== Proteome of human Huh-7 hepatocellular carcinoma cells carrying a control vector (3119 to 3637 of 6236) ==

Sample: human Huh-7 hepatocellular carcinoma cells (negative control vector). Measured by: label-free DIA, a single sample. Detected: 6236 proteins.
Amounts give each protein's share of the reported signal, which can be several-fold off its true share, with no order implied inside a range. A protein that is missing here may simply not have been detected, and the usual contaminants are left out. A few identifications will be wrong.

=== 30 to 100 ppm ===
Acetoacetyl-CoA synthetase (AACS); Angio-associated migratory cell protein (AAMP); Alanyl-tRNA editing protein Aarsd1 (AARSD1); L-aminoadipate-semialdehyde dehydrogenase-phosphopantetheinyl transferase (AASDHPPT); ATP-binding cassette sub-family D member 1 (ABCD1); Actin-binding LIM protein 1 (ABLIM1); Active breakpoint cluster region-related protein (ABR); 3-ketoacyl-CoA thiolase, peroxisomal (ACAA1); Short/branched chain specific acyl-CoA dehydrogenase, mitochondrial (ACADSB); Acyl-CoA-binding domain-containing protein 6 (ACBD6); Peroxisomal acyl-coenzyme A oxidase 1 (ACOX1); Medium-chain acyl-CoA ligase ACSF2, mitochondrial (ACSF2); Aminoacylase-1 (ACY1); Acylphosphatase-2 (ACYP2); Disintegrin and metalloproteinase domain-containing protein 15 (ADAM15); Afadin (AFDN); ATPase family gene 2 protein homolog A (AFG2A); Axin interactor, dorsalization-associated protein (AIDA); Adenylate kinase isoenzyme 6 (AK6); A-kinase anchor protein 13 (AKAP13); A-kinase anchor protein 8 (AKAP8); RNA demethylase ALKBH5 (ALKBH5); AP-1 complex subunit sigma-2 (AP1S2); Amyloid beta precursor like protein 2 (APLP2); Rho guanine nucleotide exchange factor 18 (ARHGEF18); AT-rich interactive domain-containing protein 1A (ARID1A); ADP-ribosylation factor-like protein 2 (ARL2); Armadillo repeat-containing protein 10 (ARMC10); ASNSD1 upstream open reading frame protein (ASDURF).
Argininosuccinate lyase (ASL); Probable bifunctional dTTP/UTP pyrophosphatase/methyltransferase protein (ASMTL); Arginyl-tRNA--protein transferase 1 (ATE1); Autophagy-related protein 16-1 (ATG16L1); Atlastin-2 (ATL2); V-type proton ATPase subunit E 1 (ATP6V1E1); ATP synthase mitochondrial F1 complex assembly factor 2 (ATPAF2); Beta-1,4-galactosyltransferase 1 (B4GALT1); Bcl2-associated agonist of cell death (BAD); BAG family molecular chaperone regulator 1 (BAG1); BAG family molecular chaperone regulator 5 (BAG5); Breast cancer anti-estrogen resistance protein 1 (BCAR1); Breast cancer anti-estrogen resistance protein 3 (BCAR3); B-cell lymphoma/leukemia 10 (BCL10); Mitochondrial chaperone BCS1 (BCS1L); Protein bicaudal D homolog 2 (BICD2); Vesicle transport protein SEC20 (BNIP1); Golgi-resident adenosine 3',5'-bisphosphate 3'-phosphatase (BPNT2); Bromodomain-containing protein 2 (BRD2); TATA-binding protein-associated factor 172 (BTAF1); Mitotic checkpoint serine/threonine-protein kinase BUB1 beta (BUB1B); 18S rRNA (guanine-N(7))-methyltransferase (BUD23); Mitochondrial protein C2orf69 (C2orf69); Calcium-binding and coiled-coil domain-containing protein 2 (CALCOCO2); Caspase-7 (CASP7); Coiled-coil domain-containing protein 14 (CCDC14); Coiled-coil domain-containing protein 25 (CCDC25); Coiled-coil domain-containing protein 97 (CCDC97); G2/mitotic-specific cyclin-B2 (CCNB2).
CD2-associated protein (CD2AP); CD320 antigen (CD320); Ubiquitin-conjugating enzyme E2 R1 (CDC34); Pre-mRNA-processing factor 17 (CDC40); Cyclin-dependent kinase 4 (CDK4); CDK5 regulatory subunit-associated protein 3 (CDK5RAP3); Cyclin-dependent kinase 7 (CDK7); Centrosomal AT-AC splicing factor (CENATAC); Centrosomal protein of 97 kDa (CEP97); Centrin-2 (CETN2); Glutathione-specific gamma-glutamylcyclotransferase 2 (CHAC2); Chromatin assembly factor 1 subunit A (CHAF1A); Chromatin assembly factor 1 subunit B (CHAF1B); MICOS complex subunit MIC25 (CHCHD6); Serine/threonine-protein kinase Chk1 (CHEK1); Charged multivesicular body protein 7 (CHMP7); Cold-inducible RNA-binding protein (CIRBP); CLK4-associating serine/arginine rich protein (CLASRP); CCR4-NOT transcription complex subunit 11 (CNOT11); CCR4-NOT transcription complex subunit 2 (CNOT2); Protein canopy homolog 3 (CNPY3); Contactin-associated protein 1 (CNTNAP1); Cytochrome c oxidase assembly factor 3 homolog, mitochondrial (COA3); Conserved oligomeric Golgi complex subunit 4 (COG4); Conserved oligomeric Golgi complex subunit 5 (COG5); Conserved oligomeric Golgi complex subunit 8 (COG8); Collagen alpha-1(XII) chain (COL12A1); Collagen alpha-1(VI) chain (COL6A1); COP9 signalosome complex subunit 7b (COPS7B).
Cytochrome c oxidase assembly protein COX20, mitochondrial (COX20); Cytochrome c oxidase subunit 6C (COX6C); Carboxypeptidase D (CPD); Carnitine O-acetyltransferase (CRAT); CREB-binding protein (CREBBP); Cytokine receptor-like factor 3 (CRLF3); Casein kinase I isoform delta (CSNK1D); Transcriptional repressor CTCF (CTCF); CTD small phosphatase-like protein 2 (CTDSPL2); Procathepsin L (CTSL); Cytoplasmic tRNA 2-thiolation protein 2 (CTU2); Homeobox protein cut-like 1 (CUX1); Plasma membrane ascorbate-dependent reductase CYBRD1 (CYBRD1); Dynactin subunit 5 (DCTN5); DCN1-like protein 5 (DCUN1D5); DET1- and DDB1-associated protein 1 (DDA1); Putative hydrolase DDAH2 (DDAH2); DDRGK domain-containing protein 1 (DDRGK1); Probable ATP-dependent RNA helicase DDX10 (DDX10); Probable ATP-dependent RNA helicase DDX49 (DDX49); Probable ATP-dependent RNA helicase DDX52 (DDX52); DENN domain-containing protein 10 (DENND10); Diacylglycerol kinase alpha (DGKA); Deoxyguanosine kinase, mitochondrial (DGUOK); Dehydrogenase/reductase SDR family member 7 (DHRS7); Dimethyladenosine transferase (DIMT1); Disco-interacting protein 2 homolog A (DIP2A); Disks large-associated protein 4 (DLGAP4); DNA methyltransferase 1-associated protein 1 (DMAP1).
DnaJ homolog subfamily B member 12 (DNAJB12); 5-hydroxymethyl-dUMP N-hydrolase (DNPH1); Dedicator of cytokinesis protein 5 (DOCK5); Dystonin (DST); E3 ubiquitin-protein ligase DTX3L (DTX3L); Dual specificity protein phosphatase 23 (DUSP23); Polycomb protein EED (EED); EEF1A lysine methyltransferase 4 (EEF1AKMT4/EEF1AKMT4-ECE2); EGF-containing fibulin-like extracellular matrix protein 1 (EFEMP1); Egl nine homolog 1 (EGLN1); EH domain-binding protein 1-like protein 1 (EHBP1L1); Histone-lysine N-methyltransferase EHMT2 (EHMT2); ELMO domain-containing protein 2 (ELMOD2); Elongin-A (ELOA); Very long chain fatty acid elongase 1 (ELOVL1); ER membrane protein complex subunit 8 (EMC8); Echinoderm microtubule-associated protein-like 1 (EML1); Endoglin (ENG); Protein 4.1 (EPB41); Endoplasmic reticulum aminopeptidase 1 (ERAP1); Endothelial cell-selective adhesion molecule (ESAM); Epithelial splicing regulatory protein 2 (ESRP2); Exocyst complex component 1 (EXOC1); Exocyst complex component 2 (EXOC2); Exocyst complex component 5 (EXOC5); Exocyst complex component 8 (EXOC8); Exosome complex component RRP45 (EXOSC9); Junctional adhesion molecule A (F11R); Protein FAM107B (FAM107B).
Serine protease FAM111B (FAM111B); Protein NOXP20 (FAM114A1); Protein FAM114A2 (FAM114A2); Protein FAM91A1 (FAM91A1); Protein FAM98A (FAM98A); Fanconi anemia group D2 protein (FANCD2); Fibulin-1 (FBLN1); F-box only protein 4 (FBXO4); F-box/SPRY domain-containing protein 1 (FBXO45); Ferrochelatase, mitochondrial (FECH); FHF complex subunit HOOK interacting protein 2A (FHIP2A); FH1/FH2 domain-containing protein 1 (FHOD1); Formin-like protein 1 (FMNL1); Fragile X messenger ribonucleoprotein 1 (FMR1); Fructosamine-3-kinase (FN3K); Formin-binding protein 1-like (FNBP1L); Formin-binding protein 4 (FNBP4); tRNA (cytidine(32)/guanosine(34)-2'-O)-methyltransferase (FTSJ1); Gamma-aminobutyric acid receptor-associated protein (GABARAP); UDP-glucose 4-epimerase (GALE); GRIP and coiled-coil domain-containing protein 2 (GCC2); FAD-linked sulfhydryl oxidase ALR (GFER); GH3 domain-containing protein (GHDC); DNA replication complex GINS protein PSF1 (GINS1); Glycosyltransferase 8 domain-containing protein 1 (GLT8D1); GEM-interacting protein (GMIP); Mannose-1-phosphate guanylyltransferase catalytic subunit beta (GMPPB); Golgin subfamily A member 7 (GOLGA7); GrpE protein homolog 2, mitochondrial (GRPEL2).
Haloacid dehalogenase-like hydrolase domain-containing protein 2 (HDHD2); E3 ubiquitin-protein ligase HERC2 (HERC2); E3 ISG15--protein ligase HERC5 (HERC5); Hereditary hemochromatosis protein (HFE); Adenosine 5'-monophosphoramidase HINT2 (HINT2); BLOC-2 complex member HPS3 (HPS3); Heparan sulfate 2-O-sulfotransferase 1 (HS2ST1); Iron-sulfur cluster co-chaperone protein HscB (HSCB); Very-long-chain 3-oxoacyl-CoA reductase (HSD17B12); 3-keto-steroid reductase/17-beta-hydroxysteroid dehydrogenase 7 (HSD17B7); Heat shock factor protein 1 (HSF1); Heat shock 70 kDa protein 13 (HSPA13); Interferon-induced 35 kDa protein (IFI35); Antiviral innate immune response effector IFIT1 (IFIT1); Intraflagellar transport protein 27 homolog (IFT27); Insulin-like growth factor-binding protein 7 (IGFBP7); Integrator complex subunit 11 (INTS11); Importin-11 (IPO11); Iron-sulfur cluster assembly enzyme ISCU (ISCU); Interferon-stimulated 20 kDa exonuclease-like 2 (ISG20L2); Inositol 1,4,5-trisphosphate receptor-interacting protein (ITPRIP); Intersectin-1 (ITSN1); Bifunctional arginine demethylase and lysyl-hydroxylase JMJD6 (JMJD6); Transcription factor JunD (JUND); Lysine-specific demethylase 3B (KDM3B); Uncharacterized protein KIAA1671 (KIAA1671); Kinesin-like protein KIF21A (KIF21A); Kinesin-like protein KIF23 (KIF23); Chromosome-associated kinesin KIF4A (KIF4A).
Kinesin-like protein KIFC1 (KIFC1); Lysine-rich nucleolar protein 1 (KNOP1); GTPase KRas (KRAS); Protein KRI1 homolog (KRI1); Kynurenine--oxoglutarate transaminase 3 (KYAT3); Laminin subunit alpha-5 (LAMA5); Ragulator complex protein LAMTOR2 (LAMTOR2); LanC-like protein 2 (LANCL2); Leucine carboxyl methyltransferase 1 (LCMT1); LIM domain-containing protein 1 (LIMD1); LIM and senescent cell antigen-like-containing domain protein 1 (LIMS1); Lysosomal acid lipase/cholesteryl ester hydrolase (LIPA); LLGL scribble cell polarity complex component 2 (LLGL2); Protein LLP homolog (LLPH); Endoplasmic reticulum junction formation protein lunapark (LNPK); Lon protease homolog 2, peroxisomal (LONP2); Leucine-rich repeat and WD repeat-containing protein 1 (LRWD1); U6 snRNA-associated Sm-like protein LSm6 (LSM6); E3 ubiquitin-protein ligase listerin (LTN1); Mitotic spindle assembly checkpoint protein MAD1 (MAD1L1); E3 ubiquitin-protein transferase MAEA (MAEA); Endoplasmic reticulum mannosyl-oligosaccharide 1,2-alpha-mannosidase (MAN1B1); Alpha-mannosidase 2 (MAN2A1); Mitogen-activated protein kinase kinase kinase 2 (MAP3K2); Mitogen-activated protein kinase kinase kinase 20 (MAP3K20); Mitogen-activated protein kinase kinase kinase kinase 4 (MAP4K4); MAP7 domain-containing protein 3 (MAP7D3); Microtubule-associated protein tau (MAPT); Methyl-CpG-binding domain protein 2 (MBD2).
Methyl-CpG-binding domain protein 4 (MBD4); Acyl-coenzyme A thioesterase MBLAC2 (MBLAC2); Muscleblind-like protein 2 (MBNL2); Methylcrotonoyl-CoA carboxylase subunit alpha, mitochondrial (MCCC1); Multiple coagulation factor deficiency protein 2 (MCFD2); Mediator of DNA damage checkpoint protein 1 (MDC1); Midasin (MDN1); Mediator of RNA polymerase II transcription subunit 17 (MED17); Myocyte-specific enhancer factor 2D (MEF2D); Hepatocyte growth factor receptor (MET); Mitochondrial fission factor (MFF); Mitofusin-1 (MFN1); Mitofusin-2 (MFN2); Major facilitator superfamily domain-containing protein 10 (MFSD10); Alpha-1,6-mannosyl-glycoprotein 2-beta-N-acetylglucosaminyltransferase (MGAT2); Transport and Golgi organization protein 1 homolog (MIA3); Calcium uptake protein 1, mitochondrial (MICU1); Microphthalmia-associated transcription factor (MITF); E3 ubiquitin-protein ligase makorin-2 (MKRN2); Molybdenum cofactor sulfurase (MOCOS); Molybdopterin synthase sulfur carrier subunit (MOCS2); Mitochondrial pyruvate carrier 2 (MPC2); 55 kDa erythrocyte membrane protein (MPP1); rRNA methyltransferase 3, mitochondrial (MRM3); Large ribosomal subunit protein bL19m (MRPL19); Large ribosomal subunit protein uL23m (MRPL23); Large ribosomal subunit protein mL43 (MRPL43); Large ribosomal subunit protein mL44 (MRPL44); Large ribosomal subunit protein mL48 (MRPL48).
Small ribosomal subunit protein uS14m (MRPS14); Small ribosomal subunit protein bS18m (MRPS18C); Small ribosomal subunit protein mS31 (MRPS31); DNA mismatch repair protein Msh3 (MSH3); Phosphatidylinositol-3,5-bisphosphate 3-phosphatase MTMR6 (MTMR6); Poly(A) RNA polymerase, mitochondrial (MTPAP); Methionine synthase (MTR); Unconventional myosin-XVB (MYO15B); N-alpha-acetyltransferase 30 (NAA30); Nucleus accumbens-associated protein 1 (NACC1); Condensin-2 complex subunit D3 (NCAPD3); Condensin-2 complex subunit G2 (NCAPG2); Condensin-2 complex subunit H2 (NCAPH2); Natural cytotoxicity triggering receptor 3 ligand 1 (NCR3LG1); Neuronal calcium sensor 1 (NCS1); NADH dehydrogenase [ubiquinone] iron-sulfur protein 4, mitochondrial (NDUFS4); Nectin-2 (NECTIN2); E3 ubiquitin-protein ligase NEDD4 (NEDD4); E3 ubiquitin-protein ligase NEDD4-like (NEDD4L); Negative elongation factor A (NELFA); Negative elongation factor C/D (NELFCD); Neudesin (NENF); Nestin (NES); Nuclear factor of activated T-cells, cytoplasmic 3 (NFATC3); NF-X1-type zinc finger protein NFXL1 (NFXL1); Nuclear transcription factor Y subunit gamma (NFYC); NHS-like protein 3 (NHSL3); NmrA-like family domain-containing protein 1 (NMRAL1); Glucocorticoid receptor (NR3C1).
Nurim (NRM); NudC domain-containing protein 3 (NUDCD3); Acyl-coenzyme A diphosphatase NUDT19 (NUDT19); Diphosphoinositol polyphosphate phosphohydrolase 1 (NUDT3); Diphosphoinositol polyphosphate phosphohydrolase NUDT4B (NUDT4B); Inositol polyphosphate 5-phosphatase OCRL (OCRL); Oxysterol-binding protein-related protein 10 (OSBPL10); Oxysterol-binding protein-related protein 11 (OSBPL11); tRNA N6-adenosine threonylcarbamoyltransferase, mitochondrial (OSGEPL1); Esterase OVCA2 (OVCA2); P antigen family member 1 (PAGE1); Protein PALS2 (PALS2); Partitioning defective 3 homolog (PARD3); Poly(ADP-ribose) glycohydrolase (PARG); Protein polybromo-1 (PBRM1); PDZ and LIM domain protein 2 (PDLIM2); Pyruvate dehydrogenase phosphatase regulatory subunit, mitochondrial (PDPR); Retrotransposon-derived protein PEG10 (PEG10); Peroxisomal membrane protein 11B (PEX11B); Peroxisomal biogenesis factor 3 (PEX3); Peroxisomal targeting signal 1 receptor (PEX5); Glucose 1,6-bisphosphate synthase (PGM2L1); PHD finger protein 14 (PHF14); PHD finger protein 3 (PHF3); Phosphatidylinositol 4-kinase beta (PI4KB); Phosphoinositide 3-kinase regulatory subunit 4 (PIK3R4); Phosphatidylinositol 5-phosphate 4-kinase type-2 gamma (PIP4K2C); Phosphatidylinositol 4-phosphate 5-kinase type-1 alpha (PIP5K1A); Cytosolic phospholipase A2 (PLA2G4A).
1-phosphatidylinositol 4,5-bisphosphate phosphodiesterase gamma-1 (PLCG1); Phospholipid scramblase 1 (PLSCR1); Pogo transposable element with ZNF domain (POGZ); DNA polymerase delta subunit 3 (POLD3); Polymerase delta-interacting protein 3 (POLDIP3); DNA polymerase epsilon subunit 4 (POLE4); DNA-directed RNA polymerases I and III subunit RPAC2 (POLR1D); DNA-directed RNA polymerase II subunit RPB7 (POLR2G); DNA-directed RNA polymerase III subunit RPC3 (POLR3C); DNA-directed RNA polymerase, mitochondrial (POLRMT); Protein-serine O-palmitoleoyltransferase porcupine (PORCN); Liprin-beta-1 (PPFIBP1); Periphilin-1 (PPHLN1); Serine/threonine-protein phosphatase 1 regulatory subunit 10 (PPP1R10); Serine/threonine-protein phosphatase 4 regulatory subunit 1 (PPP4R1); Serine/threonine-protein phosphatase 4 regulatory subunit 2 (PPP4R2); Palmitoyl-protein thioesterase 1 (PPT1); Interferon-inducible double-stranded RNA-dependent protein kinase activator A (PRKRA); Protein arginine N-methyltransferase 3 (PRMT3); Protein arginine N-methyltransferase 7 (PRMT7); Endothelial protein C receptor (PROCR); Testisin (PRSS21); Proteasome activator complex subunit 4 (PSME4); Phosphatidylserine synthase 1 (PTDSS1); N-acetyltaurine hydrolase (PTER); Focal adhesion kinase 1 (PTK2); Parathymosin (PTMS); KH domain-containing RNA-binding protein QKI (QKI); Transcriptional regulator QRICH1 (QRICH1).
Queuine tRNA-ribosyltransferase catalytic subunit 1 (QTRT1); GEL complex subunit OPTI (RAB5IF); Rab GTPase-activating protein 1 (RABGAP1); Geranylgeranyl transferase type-2 subunit alpha (RABGGTA); Rac GTPase-activating protein 1 (RACGAP1); Cell cycle checkpoint protein RAD1 (RAD1); Ankycorbin (RAI14); RNA guanine-N7 methyltransferase activating subunit (RAMAC); Probable arginine--tRNA ligase, mitochondrial (RARS2); E3 ubiquitin-protein ligase RBBP6 (RBBP6); Pre-mRNA-splicing factor RBM22 (RBM22); RNA-binding protein 33 (RBM33); RNA-binding protein 34 (RBM34); RNA-binding protein 5 (RBM5); RNA-binding motif protein, X-linked 2 (RBMX2); RNA binding motif protein, X-linked-like-1 (RBMXL1); ATP-dependent DNA helicase Q4 (RECQL4); RalBP1-associated Eps domain-containing protein 1 (REPS1); All-trans-retinol 13,14-reductase (RETSAT); Riboflavin kinase (RFK); Man(5)GlcNAc(2)-PP-dolichol translocation protein RFT1 (RFT1); Raftlin (RFTN1); Mitochondrial Rho GTPase 1 (RHOT1); Ribonuclease H2 subunit B (RNASEH2B); Ribonuclease H2 subunit C (RNASEH2C); E3 ubiquitin-protein ligase RING2 (RNF2); E3 ubiquitin-protein ligase BRE1A (RNF20); Rho-associated protein kinase 1 (ROCK1); Protein XRP2 (RP2).
RNA polymerase II-associated protein 1 (RPAP1); Ribosome production factor 2 homolog (RPF2); Ribosomal protein uL30-like (RPL7L1); Regulation of nuclear pre-mRNA domain-containing protein 2 (RPRD2); Ribosomal protein S6 kinase alpha-4 (RPS6KA4); Ribosomal protein S6 kinase alpha-5 (RPS6KA5); Pseudouridylate synthase RPUSD2 (RPUSD2); Ras-related GTP-binding protein A (RRAGA); Ribosomal RNA-processing protein 8 (RRP8); Remodeling and spacing factor 1 (RSF1); Serine/Arginine-related protein 53 (RSRC1); Arginine/serine-rich coiled-coil protein 2 (RSRC2); Replication termination factor 2 (RTF2); Protein S100-A13 (S100A13); SAC3 domain-containing protein 1 (SAC3D1); Histone deacetylase complex subunit SAP130 (SAP130); SAP30-binding protein (SAP30BP); SR-related and CTD-associated factor 4 (SCAF4); SR-related and CTD-associated factor 8 (SCAF8); Secretory carrier-associated membrane protein 1 (SCAMP1); Sec1 family domain-containing protein 1 (SCFD1); Protein SDA1 homolog (SDAD1); 45 kDa calcium-binding protein (SDF4); Protein transport protein Sec24B (SEC24B); Protein sel-1 homolog 1 (SEL1L); Sentrin-specific protease 3 (SENP3); Serine incorporator 3 (SERINC3); Sialate O-acetylesterase (SIAE); NAD-dependent protein deacetylase sirtuin-1 (SIRT1).
NAD-dependent protein deacylase sirtuin-6 (SIRT6); Superkiller complex protein 3 (SKIC3); S-phase kinase-associated protein 2 (SKP2); Solute carrier family 12 member 2 (SLC12A2); Solute carrier family 12 member 3 (SLC12A3); Mitochondrial ornithine transporter 1 (SLC25A15); Mitochondrial carnitine/acylcarnitine carrier protein (SLC25A20); Acetyl-coenzyme A transporter 1 (SLC33A1); Solute carrier family 35 member E1 (SLC35E1); Sodium- and chloride-dependent glycine transporter 1 (SLC6A9); Sodium/hydrogen exchanger 6 (SLC9A6); Solute carrier organic anion transporter family member 4A1 (SLCO4A1); SWI/SNF-related matrix-associated actin-dependent regulator of chromatin subfamily D member 3 (SMARCD3); Survival motor neuron protein (SMN1); Protein-lysine N-trimethyltransferase SMYD5 (SMYD5); Sorting nexin-17 (SNX17); Sorting nexin-8 (SNX8); Sorting nexin-9 (SNX9); Spermatogenesis-associated serine-rich protein 2 (SPATS2); Protein Spindly (SPDL1); Cytospin-B (SPECC1); Spectrin beta chain, non-erythrocytic 2 (SPTBN2); Cohesin subunit SA-1 (STAG1); Signal transducer and activator of transcription 5B (STAT5B); Serine/threonine-protein kinase 38 (STK38); SURP and G-patch domain-containing protein 1 (SUGP1); Supervillin (SVIL); Nesprin-2 (SYNE2); E3 ubiquitin-protein ligase synoviolin (SYVN1).
SUZ RNA-binding domain-containing (SZRD1); Transforming acidic coiled-coil-containing protein 3 (TACC3); Protein TANC1 (TANC1); Tax1-binding protein 1 (TAX1BP1); TBC1 domain family member 13 (TBC1D13); TBC1 domain family member 2A (TBC1D2); TBC1 domain family member 23 (TBC1D23); TBC1 domain family member 4 (TBC1D4); Tubulin-specific chaperone C (TBCC); F-box-like/WD repeat-containing protein TBL1X (TBL1X); Telomeric repeat-binding factor 2 (TERF2); Transcription factor E3 (TFE3); Probable tRNA(His) guanylyltransferase (THG1L); Fructose-2,6-bisphosphatase TIGAR (TIGAR); Mitochondrial import inner membrane translocase subunit Tim17-B (TIMM17B); Mitochondrial import inner membrane translocase subunit Tim21 (TIMM21); Mitochondrial import inner membrane translocase subunit Tim8 B (TIMM8B); Transmembrane 7 superfamily member 3 (TM7SF3); Bax inhibitor 1 (TMBIM6); Transmembrane protein 209 (TMEM209); Transmembrane protein 41B (TMEM41B); Transmembrane protein 70, mitochondrial (TMEM70); Transmembrane protein 87A (TMEM87A); Thiol S-methyltransferase TMT1B (TMT1B); Tumor necrosis factor alpha-induced protein 2 (TNFAIP2); TOM1-like protein 1 (TOM1L1); Tonsoku-like protein (TONSL); Torsin-4A (TOR4A); Tumor protein D53 (TPD52L1).
Thiopurine S-methyltransferase (TPMT); Tripeptidyl-peptidase 1 (TPP1); Trafficking protein particle complex subunit 5 (TRAPPC5); E3 ubiquitin-protein ligase TRIM65 (TRIM65); Probable E3 ubiquitin-protein ligase TRIML2 (TRIML2); Triple functional domain protein (TRIO); Activating signal cointegrator 1 (TRIP4); tRNA (uracil-5-)-methyltransferase homolog A (TRMT2A); tRNA (adenine(58)-N(1))-methyltransferase non-catalytic subunit TRM6 (TRMT6); Mitochondrial tRNA-specific 2-thiouridylase 1 (TRMU); tRNA-splicing endonuclease subunit Sen2 (TSEN2); tRNA-splicing endonuclease subunit Sen34 (TSEN34); Tetraspanin-8 (TSPAN8); Pre-rRNA-processing protein TSR2 homolog (TSR2); Transcription termination factor 2 (TTF2); Gamma-tubulin complex component 2 (TUBGCP2); Ubiquitin-associated domain-containing protein 2 (UBAC2); Ubiquitin-conjugating enzyme E2 G1 (UBE2G1); Ubiquitin-protein ligase E3A (UBE3A); Ubiquitin conjugation factor E4 A (UBE4A); E3 ubiquitin-protein ligase UBR2 (UBR2); Putative E3 ubiquitin-protein ligase UBR7 (UBR7); UBX domain-containing protein 6 (UBXN6); Uridine-cytidine kinase 1 (UCK1); Regulator of nonsense transcripts 2 (UPF2); Upstream stimulatory factor 2 (USF2); Ubiquitin carboxyl-terminal hydrolase 11 (USP11); Ubiquitin carboxyl-terminal hydrolase 13 (USP13); Ubiquitin carboxyl-terminal hydrolase 16 (USP16).
Ubiquitin carboxyl-terminal hydrolase 19 (USP19); Ubiquitin carboxyl-terminal hydrolase 8 (USP8); Spermatogenesis-defective protein 39 homolog (VIPAS39); Vacuolar protein sorting-associated protein 18 homolog (VPS18); Vacuolar protein sorting-associated protein 45 (VPS45); Vesicle transport through interaction with t-SNAREs homolog 1A (VTI1A); von Willebrand factor A domain-containing protein 8 (VWA8); WD repeat and FYVE domain-containing protein 1 (WDFY1); WD repeat-containing protein 13 (WDR13); WD repeat-containing protein 55 (WDR55); WAS/WASL-interacting protein family member 1 (WIPF1); WAS/WASL-interacting protein family member 2 (WIPF2); Protein Wiz (WIZ); NEDD4-like E3 ubiquitin-protein ligase WWP2 (WWP2); Exportin-4 (XPO4); Exportin-6 (XPO6); Tyrosine--tRNA ligase, mitochondrial (YARS2); Zinc finger CCCH-type antiviral protein 1-like (ZC3HAV1L); Zinc finger C3HC-type protein 1 (ZC3HC1); Palmitoyltransferase ZDHHC5 (ZDHHC5); AN1-type zinc finger protein 6 (ZFAND6); E3 ubiquitin-protein ligase ZFP91 (ZFP91); Zinc finger FYVE domain-containing protein 16 (ZFYVE16); Zinc finger protein 280C (ZNF280C); Zinc finger protein 330 (ZNF330); Zinc finger protein ZPR1 (ZPR1).